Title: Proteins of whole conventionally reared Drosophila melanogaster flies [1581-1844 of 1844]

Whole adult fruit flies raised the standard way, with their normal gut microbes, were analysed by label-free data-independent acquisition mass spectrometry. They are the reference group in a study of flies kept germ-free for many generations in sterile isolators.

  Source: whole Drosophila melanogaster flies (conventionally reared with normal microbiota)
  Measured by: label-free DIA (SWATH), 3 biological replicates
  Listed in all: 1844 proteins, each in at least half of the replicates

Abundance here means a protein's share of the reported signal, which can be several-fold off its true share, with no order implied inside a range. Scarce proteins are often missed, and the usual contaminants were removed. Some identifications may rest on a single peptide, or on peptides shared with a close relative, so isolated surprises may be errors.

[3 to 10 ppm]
  FI23916p1 (13506)
  Lysosomal Pro-X carboxypeptidase (38C.55)
  Acinus, isoform A (Acn)
  ACP53C14C (Acp53C14c)
  Adenosine deaminase (Adgf-D)
  Protein argonaute-2 (AGO2)
  Putative apoptosis-inducing factor 1, mitochondrial (AIF)
  COP9 signalosome complex subunit 2 (alien)
  GH26094p (anon-WO0140519.68)
  GEO10302p1 (anon-WO0140519.87)
  Annexin B11 (AnxB11)
  Xaa-Pro aminopeptidase ApepP (ApepP)
  HMA domain-containing protein (Atox1)
  Protein boule (bol)
  Bomanin tailed 3, isoform A (BomT3)
  SH2 domain-containing protein (by)
  VWFA domain-containing protein (c12.2)
  Caprin homolog (Capr)
  Cell division cycle 5, isoform A (Cdc5)
  Probable protein phosphatase CG10417 (CG10417)
  Protein odr-4 homolog (CG10616)
  PDZ domain-containing protein (CG17041)
  NFU1 iron-sulfur cluster scaffold homolog, mitochondrial (CG32500)
  Lipid droplet defective, isoform E (CG32516)
  Transmembrane protein 120 homolog (CG32795)
  CHK domain-containing protein (CG33091)
  GH09427p (CG6183)
  GEO11286p1 (CG7072)
  Zinc finger CCCH domain-containing protein 15 homolog (CG8635)
  CHK domain-containing protein (CHKov2)
  Chitin-binding type-2 domain-containing protein (Cht12)
  Probable cytosolic iron-sulfur protein assembly protein Ciao1 (Ciao1)
  Cuticular protein 100A (Cpr100A)
  Cuticular protein 97Eb (Cpr97Eb)
  Cleavage and polyadenylation specificity factor subunit 5 (Cpsf5)
  DENN domain-containing protein Crag (Crag)
  COP9 signalosome complex subunit 4 (CSN4)
  COesterase domain-containing protein (CT16527)
  Probable cytochrome P450 12a4, mitochondrial (Cyp12a4)
  Probable cytochrome P450 309a1 (Cyp309a1)
  Probable cytochrome P450 6d4 (Cyp6d4)
  Dynactin subunit 2 (DCTN2-p50)
  Dihydroorotate dehydrogenase (quinone), mitochondrial (Dhod)
  Diedel 3, isoform A (Diedel3)
  Dynein light chain Tctex-type (Dlc90F)
  RE61190p (dmCG10311)
  Uncharacterized protein, isoform A (Dmel\CG10226)
  LP04613p (Dmel\CG10877)
  GH04548p (Dmel\CG11060)
  CRAL-TRIO domain-containing protein (Dmel\CG11550)
  Transcription factor BTF3 (Dmel\CG11835)
  acidPPc domain-containing protein (Dmel\CG12746)
  MARVEL domain-containing protein (Dmel\CG15211)
  Uncharacterized protein, isoform C (Dmel\CG15394)
  Peptidase S1 domain-containing protein (Dmel\CG16749)
  Uncharacterized protein, isoform A (Dmel\CG16826)
  Coiled-coil domain-containing protein 47 (Dmel\CG17593)
  FMN hydroxy acid dehydrogenase domain-containing protein (Dmel\CG18003)
  Uncharacterized protein, isoform C (Dmel\CG30122)
  GH04039p (Dmel\CG3625)
  Uncharacterized protein (Dmel\CG44195)
  Uncharacterized protein, isoform B (Dmel\CG4577)
  Uncharacterized protein, isoform B (Dmel\CG4829)
  L-type lectin-like domain-containing protein (Dmel\CG5510)
  Ig-like domain-containing protein (Dmel\CG5597)
  ABC transporter domain-containing protein (Dmel\CG5853)
  GLTP domain-containing protein (Dmel\CG6299)
  Phosphatidylinositol-4,5-bisphosphate 4-phosphatase (Dmel\CG6707)
  RE03989p (Dmel\CG6830)
  Thioredoxin domain-containing protein (Dmel\CG6888)
  TIM21-like protein, mitochondrial (Dmel\CG7382)
  Uncharacterized protein, isoform A (Dmel\CG7646)
  Peptidase_M3 domain-containing protein (Dmel\CG7791)
  CN hydrolase domain-containing protein (Dmel\CG8132)
  J domain-containing protein (Dmel\CG8531)
  10-formyltetrahydrofolate dehydrogenase (Dmel\CG8665)
  Malectin domain-containing protein (Dmel\CG9257)
  Uncharacterized protein, isoform G (Dmel\CG9813)
  Defective proboscis extension response 5, isoform A (dpr5)
  Dumpy, isoform Q (dpy)
  Ethanolamine kinase (eas)
  Beta-galactosidase (Ect3)
  Ubiquitin-conjugating enzyme E2-17 kDa (eff)
  Eukaryotic translation initiation factor 2A (eIF2A)
  Ethanol sensitive with low memory, isoform A (elm)
  Elongation of very long chain fatty acids protein (Elo68alpha)
  Epithelial membrane protein, isoform B (emp)
  Ku_PK_bind domain-containing protein (EndoGI)
  Tr-type G domain-containing protein (eRF3)
  Acyl-coenzyme A diphosphatase FITM2 (Fitm2)
  39 kDa FK506-binding nuclear protein (Fkbp39)
  Flavin-containing monooxygenase (Fmo-2)
  Fumarate hydratase (Fum2)
  GH14572p (Gbp2)
  Glycerate kinase (Glyctk)
  Glutathione S transferase O2, isoform A (GstO2)
  Hexokinase type 2 (Hex-t2)
  High mobility group protein Z (HmgZ)
  Heterogeneous nuclear ribonucleoprotein K, isoform C (HnRNP-K)
  Heterogeneous nuclear ribonucleoprotein A1 (Hrb98DE)
  Chitinase-like protein Idgf1 (Idgf1)
  Importin-9 (Ipo9)
  Kinesin light chain (Klc)
  LIM and SH3 domain protein Lasp (Lasp)
  FI09243p (Listericin)
  Phosphatidate phosphatase (Lpin)
  Lysine--tRNA ligase (LysRS)
  Iron-sulfur cluster assembly 1 homolog, mitochondrial (MagR)
  Ankyrin repeat and KH domain-containing protein mask (mask)
  HTH cro/C1-type domain-containing protein (mbf1)
  Tr-type G domain-containing protein (mIF2)
  Large ribosomal subunit protein uL24m (mRpL24)
  Large ribosomal subunit protein mL55 (mRpL55)
  Augmin complex subunit msd5 (msd5)
  Serine/threonine-protein phosphatase PP2A (mts)
  Mushroom-body expressed, isoform K (mub)
  NAD(P)H-hydrate epimerase (Naxe)
  Bifunctional methylenetetrahydrofolate dehydrogenase/cyclohydrolase, mitochondrial (Nmdmc)
  Neuronal synaptobrevin (nSyb)
  Cytosolic Fe-S cluster assembly factor Nubp1 homolog (Nubp1)
  Nuclear pore complex protein Nup154 (Nup154)
  E3 SUMO-protein ligase RanBP2 (Nup358)
  Pheromone-binding protein-related protein 6 (Obp83b)
  Osiris 8 (Osi8)
  Otopetrin-like a, isoform C (OtopLa)
  High affinity cAMP-specific and IBMX-insensitive 3',5'-cyclic phosphodiesterase 8 (Pde8)
  [Pyruvate dehydrogenase (acetyl-transferring)] kinase, mitochondrial (Pdk)
  Uronyl 2-sulfotransferase homolog pip (pip)
  PIPK domain-containing protein (PIP4K)
  DHHA2 domain-containing protein (pn)
  Protein peanut (pnut)
  Uncharacterized protein, isoform C (Pripl4)
  Thioredoxin domain-containing protein (Prx6005)
  LD39986p (Rab10)
  Rabconnectin-3B, isoform A (Rbcn-3B)
  Protein ref(2)P (ref(2)P)
  Retinin (retinin)
  Ras-like GTP-binding protein RhoL (RhoL)
  Ribonuclease X25 (RNaseX25)
  RNA-binding protein 4F (Rnp4F)
  Dynein light chain roadblock (robl)
  Protein rogdi (rogdi)
  Ribulose-phosphate 3-epimerase (Rpe)
  Large ribosomal subunit protein eL22 (RpL22-like)
  Large ribosomal subunit protein eL37A (RpL37-1)
  40S ribosomal protein S24 (RpS24)
  Small ribosomal subunit protein uS7B (RpS5b)
  Xanthine dehydrogenase (ry)
  SCD domain-containing protein (SA)
  Septin-2 (Septin2)
  Sideroflexin-1-3 (Sfxn1-3)
  AA_permease_C domain-containing protein (slif)
  LD22662p (SNF4Agamma)
  Signal recognition particle 19 kDa protein (Srp19)
  Signal recognition particle subunit SRP72 (Srp72)
  Signal recognition particle receptor subunit beta (SrpRbeta)
  LIM domain-containing protein (stck)
  CAAX prenyl protease (ste24a)
  Probable hydroxyacid-oxoacid transhydrogenase, mitochondrial (T3dh)
  FI17817p1 (Tango5)
  Microtubule-associated protein (tau)
  Troponin C-akin-1 protein (Tina-1)
  Plus3 domain-containing protein (tplus3a)
  Transient receptor potential protein (trp)
  Tetraspanin (Tsp42Ef)
  RNA-binding protein 8A (tsu)
  Protein phosphatase PP2A 55 kDa regulatory subunit (tws)
  Nedd8-conjugating enzyme UbcE2M (UbcE2M)
  Ubiquitin carboxyl-terminal hydrolase (Uch-L5)
  LD32918p (udt)
  Ubiquitin-fold modifier-conjugating enzyme 1 (Ufc1)
  UDP-glucose:glycoprotein glucosyltransferase (Uggt)
  FI03416p (Ugt37D1)
  TPR_REGION domain-containing protein (unc-45)
  Ubiquinol-cytochrome c reductase complex assembly factor 1 (Uqcc1)
  Uricase (Uro)
  Vesicle transport protein USE1 (Use1)
  Tryptophan 2,3-dioxygenase (v)
  FI17352p1 (vari)
  5'-nucleotidase (veil)
  Vacuolar protein sorting-associated protein 29 (Vps29)
  Fatty acyl-CoA reductase wat (wat)
  WD_REPEATS_REGION domain-containing protein (Wdr33)
  Yip1d-interacting factor 1, isoform C (Yif1)

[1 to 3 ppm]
  Guanylate binding protein 128up (128up)
  glutaryl-CoA dehydrogenase (ETF) (152078_at)
  Uncharacterized protein (BcDNA:AT19802)
  Protein bride of sevenless (boss)
  Condensin complex subunit 1 (Cap-D2)
  DRBM domain-containing protein (cg12493)
  MIP14966p (CG14762-RA)
  Inositol-1-monophosphatase (cg17026)
  Reticulocalbin-3 (CG9112)
  Ciz1 zinc finger protein, isoform A (Ciz1)
  Ubiquinone biosynthesis protein COQ9, mitochondrial (Coq9)
  RRM domain-containing protein (CstF64)
  MFS domain-containing protein (CT10168)
  Malate dehydrogenase (Dmel\CG10749)
  Uncharacterized protein (Dmel\CG13331)
  GEO08273p1 (Dmel\CG15083)
  Immediate early response 3-interacting protein 1 (Dmel\CG32069)
  Uncharacterized protein, isoform F (Dmel\CG42354)
  GH25683p (Dmel\CG4239)
  Uncharacterized protein (Dmel\CG4286)
  NAC-A/B domain-containing protein (Dmel\CG4415)
  Thioredoxin domain-containing protein (Dmel\CG5554)
  N-acyl-L-amino-acid amidohydrolase (Dmel\CG6465)
  Abhydrolase_2 domain-containing protein (Dmel\CG6567)
  Cystatin domain-containing protein (Dmel\CG8066)
  Aminopeptidase (Dmel\CG8774)
  CG33306 protein (DS00941.11)
  Calcium-binding protein E63-1 (Eip63F-1)
  Ensconsin, isoform F (ens)
  Epidermal growth factor receptor pathway substrate clone 15, isoform A (Eps-15)
  Fumarate hydratase (Fum3)
  MIP18 family protein galla-1 (galla-1)
  CBM39 domain-containing protein (GNBP-like)
  Protein Gawky (gw)
  Histidine--tRNA ligase (HisRS)
  Hepatocyte growth factor-regulated tyrosine kinase substrate (Hrs)
  Phosphatase Herzog (hzg)
  Protein jagunal (jagn)
  Peptidase S1 domain-containing protein (Jon99Fi)
  GH28348p (jp)
  Protein lingerer (lig)
  Large ribosomal subunit protein uL4m (mRpL4)
  Mitochondrial ribosomal protein L40 (mRpL40)
  Large ribosomal subunit protein mL41 (mRpL41)
  Dromyosuppressin (Ms)
  NADH-ubiquinone oxidoreductase chain 5 (mt:ND5)
  Nicotinate phosphoribosyltransferase (Naprt)
  Nucleoplasmin domain-containing protein (Nph)
  LD43541p (Phf7)
  Peptidylglycine alpha-hydroxylating monooxygenase (Phm)
  Phosphomannomutase (Pmm2)
  Proctolin (Proc)
  Ras-related protein Ral-a (Rala)
  Inosine-5'-monophosphate dehydrogenase (ras)
  Probable 26S proteasome complex subunit sem1 (Sem1)
  Seminal fluid protein 38D (Sfp38D)
  NAD-dependent protein deacylase Sirt4 (Sirt4)
  LD36273p (sni)
  Extracellular superoxide dismutase [Cu-Zn] (Sod3)
  CLIP domain-containing serine protease (SP18)
  Lipid droplet-associated hydrolase (sturkopf)
  Translocase of the inner mitochondrial membrane 17b, isoform A (Tim17b)
  RH17559p (Tom5)
  Trailer hitch, isoform H (tral)
  TRPL translocation defect protein 14 (Ttd14)
  Twinfilin (twf)
  Complex III subunit 8 (UQCR-Q)
  Well-rounded, isoform B (wrd)

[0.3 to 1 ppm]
  Very long chain fatty acid elongase 6 (Baldspot)
  FI22218p1 (CG15569)
  FI01864p (CG33295)
  Mannose-P-dolichol utilization defect 1 protein homolog (CG3792)
  Metaxin-1 homolog (CG9393)
  Chromo domain-containing protein (Chro)
  Probable cytochrome P450 4d20 (Cyp4d20)
  Peptidase_M28 domain-containing protein (Dmel\CG11961)
  Uncharacterized protein (Dmel\CG16782)
  Sulfhydryl oxidase (Qsox2)
  Sec16_C domain-containing protein (Sec16)
  Stromal interaction molecule homolog (Stim)